# C01F1.1, Transcription initiation factor IIF subunit alpha, Caenorhabditis elegans

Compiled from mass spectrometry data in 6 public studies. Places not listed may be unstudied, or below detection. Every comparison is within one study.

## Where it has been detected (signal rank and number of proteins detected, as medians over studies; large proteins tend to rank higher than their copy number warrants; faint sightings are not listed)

young adult: rank 2400 of 5400 (1 study)
whole body: rank 2800 of 5100 (2 studies, 2500 to 3200)
whole organism: rank 2700 of 4100 (2 studies, 2600 to 2800)

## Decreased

day 5 vs day 1 of adulthood, wild type [whole adult C. elegans worms]: 2.7x (n=4)